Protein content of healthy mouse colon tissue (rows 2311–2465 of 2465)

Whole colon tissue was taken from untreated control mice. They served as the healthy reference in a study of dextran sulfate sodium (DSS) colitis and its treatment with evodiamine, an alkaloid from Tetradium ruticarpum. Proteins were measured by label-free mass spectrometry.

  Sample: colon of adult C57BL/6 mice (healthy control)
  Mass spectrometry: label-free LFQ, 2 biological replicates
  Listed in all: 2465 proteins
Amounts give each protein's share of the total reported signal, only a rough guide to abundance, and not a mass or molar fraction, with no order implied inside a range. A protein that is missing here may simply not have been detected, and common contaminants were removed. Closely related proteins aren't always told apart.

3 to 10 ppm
Iron-sulfur clusters transporter ABCB7, mitochondrial (Abcb7) [Q61102]; Mitochondrial potassium channel ATP-binding subunit (Abcb8) [Q9CXJ4]; Beta-actin-like protein 2 (Actbl2) [Q8BFZ3]; 1-acyl-sn-glycerol-3-phosphate acyltransferase delta (Agpat4) [Q8K4X7]; Fructose-bisphosphate aldolase C (Aldoc) [P05063]; AMP deaminase 3 (Ampd3) [O08739]; Serine/threonine-protein kinase A-Raf (Araf) [P04627]; Rho guanine nucleotide exchange factor 16 (Arhgef16) [Q3U5C8]; Isoaspartyl peptidase/L-asparaginase (Asrgl1) [Q8C0M9]; Methylglutaconyl-CoA hydratase, mitochondrial (Auh) [Q9JLZ3]; Apoptosis regulator BAX (Bax) [Q07813]; Dual E2 ubiquitin-conjugating enzyme/E3 ubiquitin-protein ligase BIRC6 (Birc6) [O88738]; Lys-63-specific deubiquitinase BRCC36 (Brcc3) [P46737]; B box and SPRY domain-containing protein (Bspry) [Q80YW5]; Protein BUD31 homolog (Bud31) [Q6PGH1]; Complement C4-B (C4b) [P01029]; Chromobox protein homolog 6 (Cbx6) [Q9DBY5]; CCN family member 3 (Ccn3) [Q64299]; Cysteine and histidine-rich domain-containing protein 1 (Chordc1) [Q9D1P4]; Chloride intracellular channel protein 6 (Clic6) [Q8BHB9]; CAP-Gly domain-containing linker protein 2 (Clip2) [Q9Z0H8]; Protein canopy homolog 3 (Cnpy3) [Q9DAU1]; Catechol O-methyltransferase domain-containing protein 1 (Comtd1) [Q8BIG7]; Cullin-3 (Cul3) [Q9JLV5].
Cullin-5 (Cul5) [Q9D5V5]; Coxsackievirus and adenovirus receptor homolog (Cxadr) [P97792]; Cytochrome P450 2S1 (Cyp2s1) [Q9DBX6]; Dihydroorotate dehydrogenase (quinone), mitochondrial (Dhodh) [O35435]; Myotonin-protein kinase (Dmpk) [P54265]; Elongation factor-like GTPase 1 (Efl1) [Q8C0D5]; Gamma-enolase (Eno2) [P17183]; Ectonucleotide pyrophosphatase/phosphodiesterase family member 1 (Enpp1) [P06802]; Exocyst complex component 5 (Exoc5) [Q3TPX4]; Fatty acyl-CoA reductase 1 (Far1) [Q922J9]; Fermitin family homolog 3 (Fermt3) [Q8K1B8]; FK506-binding protein 15 (Fkbp15) [Q6P9Q6]; Alpha-(1,6)-fucosyltransferase (Fut8) [Q9WTS2]; RNA-binding protein FXR1 (Fxr1) [Q61584]; Polypeptide N-acetylgalactosaminyltransferase 1 (Galnt1) [O08912]; Polypeptide N-acetylgalactosaminyltransferase 5 (Galnt5) [Q8C102]; Polypeptide N-acetylgalactosaminyltransferase 6 (Galnt6) [Q8C7U7]; Guanylate-binding protein 7 (Gbp7) [Q91Z40]; Glutamate--cysteine ligase catalytic subunit (Gclc) [P97494]; ARF GTPase-activating protein GIT1 (Git1) [Q68FF6]; Golgi-associated plant pathogenesis-related protein 1 (Glipr2) [Q9CYL5]; Interferon-gamma-inducible GTPase 10 (Gm12250) [Q0GUM3]; Golgin subfamily A member 4 (Golga4) [Q91VW5]; Interferon-induced very large GTPase 1 (Gvin1) [Q80SU7].
Glycogenin-1 (Gyg1) [Q9R062]; Probable E3 ubiquitin-protein ligase HERC4 (Herc4) [Q6PAV2]; Heat shock 70 kDa protein 12A (Hspa12a) [Q8K0U4]; Interferon alpha-inducible protein 27-like protein 2B (Ifi27l2b) [Q8VC49]; Insulin-like growth factor-binding protein 7 (Igfbp7) [Q61581]; Immunoglobulin kappa chain variable 13-84 (Igkv13-84) [A0A140T8N3]; Inositol monophosphatase 2 (Impa2) [Q91UZ5]; Inter-alpha-trypsin inhibitor heavy chain H3 (Itih3) [Q61704]; Inter alpha-trypsin inhibitor, heavy chain 4 (Itih4) [A6X935]; Junctophilin-2 (Jph2) [Q9ET78]; Jupiter microtubule associated homolog 2 (Jpt2) [Q6PGH2]; Glutathione S-transferase LANCL1 (Lancl1) [O89112]; Lipase maturation factor 1 (Lmf1) [Q3U3R4]; Leucine-rich repeat-containing protein 47 (Lrrc47) [Q505F5]; Lanosterol synthase (Lss) [Q8BLN5]; Dual specificity mitogen-activated protein kinase kinase 2 (Map2k2) [Q63932]; Methyl-CpG-binding protein 2 (Mecp2) [Q9Z2D6]; Calcium uptake protein 2, mitochondrial (Micu2) [Q8CD10]; Ubiquitin carboxyl-terminal hydrolase MINDY-1 (Mindy1) [Q76LS9]; Protein MIX23 (Mix23) [Q8R3Q6]; Major urinary protein 2 (Mup10) [A2BIN1]; Unconventional myosin-Va (Myo5c) [E9Q1F5]; Alpha-N-acetylglucosaminidase (Naglu) [O88325]; H/ACA ribonucleoprotein complex subunit 2 (Nhp2) [Q9CRB2].
Diphosphoinositol polyphosphate phosphohydrolase 2 (Nudt4/Nudt11/Nudt10) [Q8R2U6]; Nuclear pore complex protein Nup107 (Nup107) [Q8BH74]; NXPE family member 4 (Nxpe4) [Q52KP5]; Peroxisomal N(1)-acetyl-spermine/spermidine oxidase (Paox) [Q8C0L6]; Ethanolamine-phosphate cytidylyltransferase (Pcyt2) [Q922E4]; Phosducin-like protein 3 (Pdcl3) [Q8BVF2]; Sister chromatid cohesion protein PDS5 homolog B (Pds5b) [Q4VA53]; Serine/threonine-protein phosphatase 2A 56 kDa regulatory subunit (Ppp2r5d) [Q99PC9]; Serine/threonine-protein phosphatase 2A 56 kDa regulatory subunit epsilon isoform (Ppp2r5e) [Q61151]; Pre-mRNA-processing factor 40 homolog A (Prpf40a) [Q9R1C7]; Phosphoribosyl pyrophosphate synthase-associated protein 2 (Prpsap2) [Q8R574]; Serine protease 32 (Prss32) [D6RGT5]; Focal adhesion kinase 1 (Ptk2) [P34152]; Phosphatidylglycerophosphatase and protein-tyrosine phosphatase 1 (Ptpmt1) [Q66GT5]; Pyrroline-5-carboxylate reductase 1, mitochondrial (Pycr1) [Q922W5]; Retinol-binding protein 4 (Rbp4) [Q00724]; Reticulocalbin-1 (Rcn1) [Q05186]; Transcription factor p65 (Rela) [Q04207]; Protein RER1 (Rer1) [Q9CQU3]; Regulator of G-protein signaling 10 (Rgs10) [Q9CQE5]; Mitochondrial Rho GTPase 1 (Rhot1) [Q8BG51]; Regulator of microtubule dynamics protein 1 (Rmdn1) [Q9DCV4]; RNA 3'-terminal phosphate cyclase (RtcA) [Q9D7H3]; RUS family member 1 (Rusf1) [Q91W34].
U4/U6.U5 tri-snRNP-associated protein 1 (Sart1) [Q9Z315]; Protein transport protein Sec16A (Sec16a) [E9QAT4]; Selenide, water dikinase 1 (Sephs1) [Q8BH69]; Superkiller complex protein 3 (Skic3) [F8VPK0]; Neutral amino acid transporter B(0) (Slc1a5) [P51912]; Solute carrier family 35 member E1 (Slc35e1) [Q8CD26]; Anion exchange protein (Slc4a7) [H6WZ45]; SWI/SNF-related matrix-associated actin-dependent regulator of chromatin subfamily B member 1 (Smarcb1) [Q9Z0H3]; SPARC-like protein 1 (Sparcl1) [P70663]; Kunitz-type protease inhibitor 1 (Spint1) [Q9R097]; Sarcospan (Sspn) [Q62147]; Striatin-3 (Strn3) [Q9ERG2]; E3 ubiquitin-protein ligase CHIP (Stub1) [Q9WUD1]; Syntaxin-binding protein 2 (Stxbp2) [Q64324]; Thrombospondin-4 (Thbs4/Thbs3) [Q9Z1T2]; Cell cycle control protein 50B (Tmem30b) [Q8BHG3]; Tensin-2 (Tns2) [Q8CGB6]; TPPC8 first Ig-like domain-containing protein (Trappc8) [Q8BJI6]; TP53-regulated inhibitor of apoptosis 1 (Triap1) [Q9D8Z2]; E3 ubiquitin-protein ligase TRIM31 (Trim31) [Q8R0K2]; UDP-glucuronosyltransferase 1A6 (Ugt1a6) [Q64435]; Vacuolar protein sorting-associated protein 26B (Vps26b) [Q8C0E2]; Serine/threonine-protein kinase VRK1 (Vrk1) [Q80X41]; Actin nucleation-promoting factor WASL (Wasl) [Q91YD9].
Zinc finger CCCH domain-containing protein 15 (Zc3h15) [Q3TIV5].

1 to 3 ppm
Rho guanine nucleotide exchange factor 1 (Arhgef1) [Q61210]; Carboxymethylenebutenolidase homolog (Cmbl) [Q8R1G2]; cTAGE family member 5 (Ctage5) [H3BKL6]; Aromatic-L-amino-acid decarboxylase (Ddc) [O88533]; Glutamyl aminopeptidase (Enpep) [P16406]; Protein FAM83H (Fam83h) [Q148V8]; F-BAR domain only protein 2 (Fcho2) [Q3UQN2]; Four and a half LIM domains protein 3 (Fhl3) [Q9R059]; Lysosomal alpha-glucosidase (Gaa) [P70699]; Transcriptional repressor p66 alpha (Gatad2a) [Q8CHY6]; GMP reductase 1 (Gmpr) [Q9DCZ1]; General transcription factor IIF subunit 1 (Gtf2f1) [Q3THK3]; Hsp70-binding protein 1 (Hspbp1) [Q99P31]; Integrin beta-3 (Itgb3) [O54890]; LIM domain-containing protein 2 (Limd2) [Q8BGB5]; N-alpha-acetyltransferase 25, NatB auxiliary subunit (Naa25) [Q8BWZ3]; NEDD8 ultimate buster 1 (Nub1) [P54729]; Nuclear pore complex protein Nup153 (Nup153) [E9Q3G8]; Nuclear pore membrane glycoprotein 210 (Nup210) [Q9QY81]; OCIA domain-containing protein 1 (Ociad1) [Q9CRD0]; Probasin (Pbsn) [O08976]; Protein PML (Pml) [Q60953]; Serine/threonine-protein phosphatase 2A 56 kDa regulatory subunit gamma isoform (Ppp2r5c) [Q60996]; Serine/threonine-protein phosphatase 4 regulatory subunit 2 (Ppp4r2) [Q0VGB7]; Serine/threonine-protein kinase PRP4 homolog (Prp4k) [Q61136].
Structural maintenance of chromosomes protein 2 (Smc2) [Q8CG48]; Translational activator of cytochrome c oxidase 1 (Taco1) [Q8K0Z7]; Thyroid hormone receptor interactor 11 (Trip11) [E9Q512]; Thioredoxin domain-containing protein 9 (Txndc9) [Q9CQ79]; Ubiquitin carboxyl-terminal hydrolase isozyme L5 (Uchl5) [Q9WUP7]; Ubiquitin carboxyl-terminal hydrolase 15 (Usp15) [Q8R5H1]; Protein YIPF6 (Yipf6) [Q8BR70]; Zinc finger protein ZPR1 (Zpr1) [Q62384].

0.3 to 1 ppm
N-alpha-acetyltransferase 30 (Naa30) [Q8CES0].